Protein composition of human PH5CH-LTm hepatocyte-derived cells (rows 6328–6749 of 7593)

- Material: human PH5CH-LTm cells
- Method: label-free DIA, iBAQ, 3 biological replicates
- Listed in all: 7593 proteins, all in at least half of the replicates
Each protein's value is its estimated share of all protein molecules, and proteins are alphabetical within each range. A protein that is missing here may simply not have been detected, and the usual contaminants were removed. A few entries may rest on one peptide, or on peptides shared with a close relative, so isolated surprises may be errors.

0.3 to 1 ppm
gene	protein name
ABCA13	ATP-binding cassette sub-family A member 13
ABCC5	ATP-binding cassette sub-family C member 5
ABHD4	(Lyso)-N-acylphosphatidylethanolamine lipase
ABHD5	1-acylglycerol-3-phosphate O-acyltransferase ABHD5
ABHD6	Monoacylglycerol lipase ABHD6
ACAP1	Arf-GAP with coiled-coil, ANK repeat and PH domain-containing protein 1
ADAM15	Disintegrin and metalloproteinase domain-containing protein 15
ADARB1	Double-stranded RNA-specific editase 1
AFG1L	AFG1-like ATPase
AGAP1	Arf-GAP with GTPase, ANK repeat and PH domain-containing protein 1
AGPAT3	1-acyl-sn-glycerol-3-phosphate acyltransferase gamma
AIF1L	Allograft inflammatory factor 1-like
ALG3	Dol-P-Man:Man(5)GlcNAc(2)-PP-Dol alpha-1,3-mannosyltransferase
ALPL	Alkaline phosphatase, tissue-nonspecific isozyme
AMIGO2	Amphoterin-induced protein 2
AMMECR1L	AMMECR1-like protein
ANGEL2	Protein angel homolog 2
ANKRD27	Ankyrin repeat domain-containing protein 27
ANKRD50	Ankyrin repeat domain-containing protein 50
AP3M2	AP-3 complex subunit mu-2
APBB2	Amyloid beta precursor protein binding family B member 2
ARHGAP19	Rho GTPase-activating protein 19
ARHGAP23	Rho GTPase-activating protein 23
ARHGAP24	Rho GTPase-activating protein 24
ARHGEF11	Rho guanine nucleotide exchange factor 11
ARID4A	AT-rich interactive domain-containing protein 4A
ARID5B	AT-rich interactive domain-containing protein 5B
ARMH3	Armadillo-like helical domain-containing protein 3
ARNT	Aryl hydrocarbon receptor nuclear translocator
ASB3	Ankyrin repeat and SOCS box protein 3
ASB6	Ankyrin repeat and SOCS box protein 6
ATAD3C	ATPase family AAA domain-containing protein 3C
ATAD5	ATPase family AAA domain-containing protein 5
ATF2	Cyclic AMP-dependent transcription factor ATF-2
ATP13A3	Polyamine-transporting ATPase 13A3
ATP4A	Potassium-transporting ATPase alpha chain 1
ATRIP	ATR-interacting protein
ATRN	Attractin
ATXN1L	Ataxin-1-like
B3GNT2	N-acetyllactosaminide beta-1,3-N-acetylglucosaminyltransferase 2
B4GALT5	Beta-1,4-galactosyltransferase 5
BAG1	BAG family molecular chaperone regulator 1
BIRC3	Baculoviral IAP repeat-containing protein 3
BNIP3L	BCL2/adenovirus E1B 19 kDa protein-interacting protein 3-like
BTBD10	BTB/POZ domain-containing protein 10
C19orf12	Protein C19orf12
C1orf159	Uncharacterized protein C1orf159
C4BPA	C4b-binding protein alpha chain
CACNA2D1	Voltage-dependent calcium channel subunit alpha-2/delta-1
CAMK1	Calcium/calmodulin-dependent protein kinase type 1
CAMKK2	Calcium/calmodulin-dependent protein kinase kinase 2
CAMKMT	Calmodulin-lysine N-methyltransferase
CARD16	Caspase recruitment domain-containing protein 16
CBX4	E3 SUMO-protein ligase CBX4
CBX6	Chromobox protein homolog 6
CBY1	Protein chibby homolog 1
CCDC186	Coiled-coil domain-containing protein 186
CCDC32	Coiled-coil domain-containing protein 32
CCDC90B	Coiled-coil domain-containing protein 90B, mitochondrial
CCND3	G1/S-specific cyclin-D3
CCNE2	G1/S-specific cyclin-E2
CCNT2	Cyclin-T2
CCP110	Centriolar coiled-coil protein of 110 kDa
CCPG1	Cell cycle progression protein 1
CCSER1	Serine-rich coiled-coil domain-containing protein 1
CD109	CD109 antigen
CDH1	Cadherin-1
CDR2L	Cerebellar degeneration-related protein 2-like
CENPE	Centromere-associated protein E
CENPI	Centromere protein I
CENPN	Centromere protein N
CEP135	Centrosomal protein of 135 kDa
CEP170B	Centrosomal protein of 170 kDa protein B
CEP192	Centrosomal protein of 192 kDa
CEP20	Centrosomal protein 20
CERS5	Ceramide synthase 5
CHD2	Chromodomain-helicase-DNA-binding protein 2
CHD7	Chromodomain-helicase-DNA-binding protein 7
CHN1	N-chimaerin
CLDN1	Claudin-1
CLTRN	Collectrin
CMIP	C-Maf-inducing protein
CNNM4	Metal transporter CNNM4
COCH	Cochlin
COL6A5	Collagen alpha-5(VI) chain
COP1	E3 ubiquitin-protein ligase COP1
COQ8B	Atypical kinase COQ8B, mitochondrial
CPB2	Carboxypeptidase B2
CPQ	Carboxypeptidase Q
CRACR2A	EF-hand calcium-binding domain-containing protein 4B
CRELD1	Protein disulfide isomerase CRELD1
CRIM1	Cysteine-rich motor neuron 1 protein
CRTC2	CREB-regulated transcription coactivator 2
CUL7	Cullin-7
CWF19L2	CWF19-like protein 2
CYB5R2	NADH-cytochrome b5 reductase 2
CYB5R4	Cytochrome b5 reductase 4
CYP1B1	Cytochrome P450 1B1
DAPK1	Death-associated protein kinase 1
DBNDD1	Dysbindin domain-containing protein 1
DCAF5	DDB1- and CUL4-associated factor 5
DDHD2	Triacylglycerol hydrolase DDHD2
DDX3Y	ATP-dependent RNA helicase DDX3Y
DENND11	DENN domain-containing protein 11
DENND2B	DENN domain-containing protein 2B
DFFB	DNA fragmentation factor subunit beta
DGAT1	Diacylglycerol O-acyltransferase 1
DGKZ	Diacylglycerol kinase zeta
DHDDS	Dehydrodolichyl diphosphate synthase complex subunit DHDDS
DHX34	Probable ATP-dependent RNA helicase DHX34
DIP2A	Disco-interacting protein 2 homolog A
DIS3L	DIS3-like exonuclease 1
DMAC2L	ATP synthase subunit s, mitochondrial
DNAJC14	DnaJ homolog subfamily C member 14
DNAJC5	DnaJ homolog subfamily C member 5
DNMT3A	DNA (cytosine-5)-methyltransferase 3A
DPYD	Dihydropyrimidine dehydrogenase [NADP(+)]
DROSHA	Ribonuclease 3
DUSP11	RNA/RNP complex-1-interacting phosphatase
DXO	Decapping and exoribonuclease protein
E2F3	Transcription factor E2F3
EEF1AKMT2	EEF1A lysine methyltransferase 2
EEPD1	Endonuclease/exonuclease/phosphatase family domain-containing protein 1
EIF5A2	Eukaryotic translation initiation factor 5A-2
ELK3	ETS domain-containing protein Elk-3
ELOVL1	Very long chain fatty acid elongase 1
ELP6	Elongator complex protein 6
EMILIN1	EMILIN-1
EML1	Echinoderm microtubule-associated protein-like 1
EPC2	Enhancer of polycomb homolog 2
ERICH5	Glutamate-rich protein 5
ESRRA	Steroid hormone receptor ERR1
EVI5L	EVI5-like protein
EXO1	Exonuclease 1
FAM117B	Protein FAM117B
FAM118B	Protein FAM118B
FAM234A	Protein FAM234A
FANCL	E3 ubiquitin-protein ligase FANCL
FASTKD3	FAST kinase domain-containing protein 3, mitochondrial
FBH1	F-box DNA helicase 1
FBXL20	F-box/LRR-repeat protein 20
FBXO11	F-box only protein 11
FBXO42	F-box only protein 42
FBXO5	F-box only protein 5
FBXW9	F-box/WD repeat-containing protein 9
FGD6	FYVE, RhoGEF and PH domain-containing protein 6
FGFR3	Fibroblast growth factor receptor 3
FIRRM	FIGNL1-interacting regulator of recombination and mitosis
FKRP	Ribitol 5-phosphate transferase FKRP
FMO5	Flavin-containing monooxygenase 5
FNIP2	Folliculin-interacting protein 2
FOXJ2	Forkhead box protein J2
FOXL2	Forkhead box protein L2
FOXO3B	Forkhead box protein O3B
FOXRED2	FAD-dependent oxidoreductase domain-containing protein 2
FRY	Protein furry homolog
GAS2L3	GAS2-like protein 3
GBP2	Guanylate-binding protein 2
GCNT1	Beta-1,3-galactosyl-O-glycosyl-glycoprotein beta-1,6-N-acetylglucosaminyltransferase
GDF6	Growth/differentiation factor 6
GMIP	GEM-interacting protein
GNPTG	N-acetylglucosamine-1-phosphotransferase subunit gamma
GPR180	Integral membrane protein GPR180
GPR39	G-protein coupled receptor 39
GRB14	Growth factor receptor-bound protein 14
GSTCD	Glutathione S-transferase C-terminal domain-containing protein
GTPBP2	GTP-binding protein 2
GTPBP6	Putative GTP-binding protein 6
HDAC4	Histone deacetylase 4
HDGFL3	Hepatoma-derived growth factor-related protein 3
HELZ	Probable helicase with zinc finger domain
HERC2	E3 ubiquitin-protein ligase HERC2
HERPUD1	Homocysteine-responsive endoplasmic reticulum-resident ubiquitin-like domain member 1 protein
HGSNAT	Heparan-alpha-glucosaminide N-acetyltransferase
HIRA	Protein HIRA
HMGCR	3-hydroxy-3-methylglutaryl-coenzyme A reductase
HPS3	BLOC-2 complex member HPS3
HSPG2	Basement membrane-specific heparan sulfate proteoglycan core protein
HUS1	Checkpoint protein HUS1
IFIH1	Interferon-induced helicase C domain-containing protein 1
IFT56	Intraflagellar transport protein 56
IGF1R	Insulin-like growth factor 1 receptor
IGFBP3	Insulin-like growth factor-binding protein 3
IL17RA	Interleukin-17 receptor A
INO80	Chromatin-remodeling ATPase INO80
INPP5A	Inositol polyphosphate-5-phosphatase A
INPP5B	Type II inositol 1,4,5-trisphosphate 5-phosphatase
INSR	Insulin receptor
IRAK2	Interleukin-1 receptor-associated kinase-like 2
ITGB4	Integrin beta-4
ITPRIP	Inositol 1,4,5-trisphosphate receptor-interacting protein
KANK1	KN motif and ankyrin repeat domain-containing protein 1
KANSL1	KAT8 regulatory NSL complex subunit 1
KCNAB2	Voltage-gated potassium channel subunit beta-2
KCTD1	BTB/POZ domain-containing protein KCTD1
KDM4A	Lysine-specific demethylase 4A
KLF3	Krueppel-like factor 3
KLHL22	Kelch-like protein 22
KLHL42	Kelch-like protein 42
L1RE1	LINE-1 retrotransposable element ORF1 protein
LAMB3	Laminin subunit beta-3
LDLRAP1	Low density lipoprotein receptor adapter protein 1
LENG9	Leukocyte receptor cluster member 9
LIN37	Protein lin-37 homolog
LLGL2	LLGL scribble cell polarity complex component 2
LMBRD2	G-protein coupled receptor-associated protein LMBRD2
LPGAT1	Acyl-CoA:lysophosphatidylglycerol acyltransferase 1
LPIN2	Phosphatidate phosphatase LPIN2
LPIN3	Phosphatidate phosphatase LPIN3
LRIF1	Ligand-dependent nuclear receptor-interacting factor 1
LRP8	Low-density lipoprotein receptor-related protein 8
LRRC41	Leucine-rich repeat-containing protein 41
LZTR1	Leucine-zipper-like transcriptional regulator 1
MAN2B2	Epididymis-specific alpha-mannosidase
MAOA	Amine oxidase [flavin-containing] A
MARCHF7	E3 ubiquitin-protein ligase MARCHF7
MAZ	Myc-associated zinc finger protein
MDFIC	MyoD family inhibitor domain-containing protein
MDK	Midkine
MED13	Mediator of RNA polymerase II transcription subunit 13
MED26	Mediator of RNA polymerase II transcription subunit 26
MELK	Maternal embryonic leucine zipper kinase
MERTK	Tyrosine-protein kinase Mer
METTL17	Ribosome assembly protein METTL17, mitochondrial
METTL21A	Protein N-lysine methyltransferase METTL21A
MEX3A	RNA-binding protein MEX3A
MFGE8	Lactadherin
MGA	MAX gene-associated protein
MGAT5	Alpha-1,6-mannosylglycoprotein 6-beta-N-acetylglucosaminyltransferase A
MGRN1	E3 ubiquitin-protein ligase MGRN1
MIA2	Melanoma inhibitory activity protein 2
MLLT3	Protein AF-9
MLYCD	Malonyl-CoA decarboxylase, mitochondrial
MRPL42	Large ribosomal subunit protein mL42
MT2A	Metallothionein-2
MTFMT	Methionyl-tRNA formyltransferase, mitochondrial
MTMR10	Myotubularin-related protein 10
MYCBP2	E3 ubiquitin-protein ligase MYCBP2
MYL3	Myosin light chain 3
MYO1F	Unconventional myosin-If
N4BP1	NEDD4-binding protein 1
NAGPA	N-acetylglucosamine-1-phosphodiester alpha-N-acetylglucosaminidase
NANP	N-acylneuraminate-9-phosphatase
NATD1	Protein NATD1
NCKAP5L	Nck-associated protein 5-like
NCOA4	Nuclear receptor coactivator 4
NDFIP2	NEDD4 family-interacting protein 2
NDOR1	NADPH-dependent diflavin oxidoreductase 1
NDUFAF8	NADH dehydrogenase [ubiquinone] 1 alpha subcomplex assembly factor 8
NEIL3	Endonuclease 8-like 3
NEK1	Serine/threonine-protein kinase Nek1
NFIX	Nuclear factor 1 X-type
NGLY1	Peptide-N(4)-(N-acetyl-beta-glucosaminyl)asparagine amidase
NHS	Actin remodeling regulator NHS
NID1	Nidogen-1
NLRP7	NACHT, LRR and PYD domains-containing protein 7
NOVA2	RNA-binding protein Nova-2
NRBP2	Nuclear receptor-binding protein 2
NSMAF	Protein FAN
NTN4	Netrin-4
OFD1	Centriole and centriolar satellite protein OFD1
OTUD5	OTU domain-containing protein 5
PABIR2	PABIR family member 2
PAK6	Serine/threonine-protein kinase PAK 6
PARP9	Protein mono-ADP-ribosyltransferase PARP9
PARS2	Probable proline--tRNA ligase, mitochondrial
PBLD	Phenazine biosynthesis-like domain-containing protein
PCK1	Phosphoenolpyruvate carboxykinase, cytosolic [GTP]
PCYOX1L	Prenylcysteine oxidase 1-like
PEAK1	Inactive tyrosine-protein kinase PEAK1
PEX16	Peroxisomal membrane protein PEX16
PHAF1	Phagosome assembly factor 1
PHLDA3	Pleckstrin homology-like domain family A member 3
PHLDB3	Pleckstrin homology-like domain family B member 3
PI4K2B	Phosphatidylinositol 4-kinase type 2-beta
PIBF1	Progesterone-induced-blocking factor 1
PJA1	E3 ubiquitin-protein ligase Praja-1
PJA2	E3 ubiquitin-protein ligase Praja-2
PKD2	Polycystin-2
PKMYT1	Membrane-associated tyrosine- and threonine-specific cdc2-inhibitory kinase
PLCH1	1-phosphatidylinositol 4,5-bisphosphate phosphodiesterase eta-1
PLD2	Phospholipase D2
PLTP	Phospholipid transfer protein
PLXND1	Plexin-D1
PNMA1	Paraneoplastic antigen Ma1
POLD4	DNA polymerase delta subunit 4
POM121	Nuclear envelope pore membrane protein POM 121
PPP1R16A	Protein phosphatase 1 regulatory subunit 16A
PPP1R9A	Neurabin-1
PPP2R2D	Serine/threonine-protein phosphatase 2A 55 kDa regulatory subunit B delta isoform
PPP3CC	Serine/threonine-protein phosphatase 2B catalytic subunit gamma isoform
PRG4	Proteoglycan 4
PRKAG2	5'-AMP-activated protein kinase subunit gamma-2
PRKD3	Serine/threonine-protein kinase D3
PTPRD	Receptor-type tyrosine-protein phosphatase delta
PTPRM	Receptor-type tyrosine-protein phosphatase mu
PYROXD1	Pyridine nucleotide-disulfide oxidoreductase domain-containing protein 1
RALGAPB	Ral GTPase-activating protein subunit beta
RAP2A	Ras-related protein Rap-2a
RASA2	Ras GTPase-activating protein 2
RBBP8	DNA endonuclease RBBP8
RBFA	Putative ribosome-binding factor A, mitochondrial
RBKS	Ribokinase
RECQL5	ATP-dependent DNA helicase Q5
REX1BD	Required for excision 1-B domain-containing protein
RHOBTB3	Rho-related BTB domain-containing protein 3
RHOD	Rho-related GTP-binding protein RhoD
RINT1	RAD50-interacting protein 1
RNASE4	Ribonuclease 4
RNF14	E3 ubiquitin-protein ligase RNF14
RNF216	E3 ubiquitin-protein ligase RNF216
ROR1	Inactive tyrosine-protein kinase transmembrane receptor ROR1
RP9	Retinitis pigmentosa 9 protein
RREB1	Ras-responsive element-binding protein 1
RUFY3	Protein RUFY3
RUSC1	AP-4 complex accessory subunit RUSC1
RYR3	Ryanodine receptor 3
S100A8	Protein S100-A8
SAMD9	Sterile alpha motif domain-containing protein 9
SCNM1	Sodium channel modifier 1
SCYL3	Protein-associating with the carboxyl-terminal domain of ezrin
SDR39U1	Epimerase family protein SDR39U1
SEPHS2	Selenide, water dikinase 2
SETD2	Histone-lysine N-methyltransferase SETD2
SETDB1	Histone-lysine N-methyltransferase SETDB1
SETDB2	Histone-lysine N-methyltransferase SETDB2
SETX	Probable helicase senataxin
SFXN5	Sideroflexin-5
SGPP1	Sphingosine-1-phosphate phosphatase 1
SH3BP5L	SH3 domain-binding protein 5-like
SHANK2	SH3 and multiple ankyrin repeat domains protein 2
SHROOM1	Protein Shroom1
SLC20A2	Sodium-dependent phosphate transporter 2
SLC25A28	Mitoferrin-2
SLC25A30	Kidney mitochondrial carrier protein 1
SLC25A46	Mitochondrial outer membrane protein SLC25A46
SLC35F2	Solute carrier family 35 member F2
SLC39A6	Zinc transporter ZIP6
SLC5A3	Sodium/myo-inositol cotransporter
SLC9A6	Sodium/hydrogen exchanger 6
SMYD2	N-lysine methyltransferase SMYD2
SNAPC1	snRNA-activating protein complex subunit 1
SNAPC2	snRNA-activating protein complex subunit 2
SNAPC4	snRNA-activating protein complex subunit 4
SNX16	Sorting nexin-16
SORBS2	Sorbin and SH3 domain-containing protein 2
SPRY1	Protein sprouty homolog 1
SSH1	Protein phosphatase Slingshot homolog 1
STAT5B	Signal transducer and activator of transcription 5B
STIM2	Stromal interaction molecule 2
STK11	Serine/threonine-protein kinase STK11
STK17B	Serine/threonine-protein kinase 17B
STXBP5	Syntaxin-binding protein 5
SUGCT	Succinyl-CoA:glutarate CoA-transferase
SULT1C2	Sulfotransferase 1C2
SULT1C4	Sulfotransferase 1C4
SYNE1	Nesprin-1
SYNE2	Nesprin-2
SYNM	Synemin
SYTL4	Synaptotagmin-like protein 4
TAF10	Transcription initiation factor TFIID subunit 10
TAMM41	Phosphatidate cytidylyltransferase, mitochondrial
TATDN3	Deoxyribonuclease TATDN3
TBC1D2	TBC1 domain family member 2A
TBCEL	Tubulin-specific chaperone cofactor E-like protein
TCF7L2	Transcription factor 7-like 2
TERF1	Telomeric repeat-binding factor 1
THNSL1	Threonine synthase-like 1
TIMM10B	Mitochondrial import inner membrane translocase subunit Tim10 B
TIMM17A	Mitochondrial import inner membrane translocase subunit Tim17-A
TLE4	Transducin-like enhancer protein 4
TM7SF3	Transmembrane 7 superfamily member 3
TMCO4	Transmembrane and coiled-coil domain-containing protein 4
TMEM102	Transmembrane protein 102
TMEM131	Transmembrane protein 131
TMEM132A	Transmembrane protein 132A
TMEM161A	Transmembrane protein 161A
TMEM181	Transmembrane protein 181
TMEM222	Transmembrane protein 222
TMEM63A	Mechanosensitive cation channel TMEM63A
TMLHE	Trimethyllysine dioxygenase, mitochondrial
TMPPE	Transmembrane protein with metallophosphoesterase domain
TNC	Tenascin
TNFRSF10A	Tumor necrosis factor receptor superfamily member 10A
TOP3B	DNA topoisomerase 3-beta-1
TP53I11	Tumor protein p53-inducible protein 11
TRMT13	tRNA:m(4)X modification enzyme TRM13 homolog
TTC28	Tetratricopeptide repeat protein 28
TULP3	Tubby-related protein 3
TUSC3	Dolichyl-diphosphooligosaccharide--protein glycosyltransferase subunit TUSC3
TUT4	Terminal uridylyltransferase 4
UBR1	E3 ubiquitin-protein ligase UBR1
UBXN2A	UBX domain-containing protein 2A
UCK1	Uridine-cytidine kinase 1
UGCG	Ceramide glucosyltransferase
UIMC1	BRCA1-A complex subunit RAP80
USP37	Ubiquitin carboxyl-terminal hydrolase 37
UVSSA	UV-stimulated scaffold protein A
VCPKMT	Protein N-lysine methyltransferase METTL21D
VEZT	Vezatin
VWA5B2	von Willebrand factor A domain-containing protein 5B2
WDFY2	WD repeat and FYVE domain-containing protein 2
WDR37	WD repeat-containing protein 37
WNK4	Serine/threonine-protein kinase WNK4
XPR1	Solute carrier family 53 member 1
YAF2	YY1-associated factor 2
YBEY	Endoribonuclease YbeY
YEATS2	YEATS domain-containing protein 2
ZBTB2	Zinc finger and BTB domain-containing protein 2
ZBTB33	Transcriptional regulator Kaiso
ZBTB43	Zinc finger and BTB domain-containing protein 43
ZDHHC17	Palmitoyltransferase ZDHHC17
ZFYVE27	Protrudin
ZHX1	Zinc fingers and homeoboxes protein 1
ZKSCAN1	Zinc finger protein with KRAB and SCAN domains 1
ZNF439	Zinc finger protein 439
ZNF574	Zinc finger protein 574
ZNF592	Zinc finger protein 592
ZNF740	Zinc finger protein 740
ZSWIM8	Zinc finger SWIM domain-containing protein 8
ZYG11B	Protein zyg-11 homolog B
ZZEF1	Zinc finger ZZ-type and EF-hand domain-containing protein 1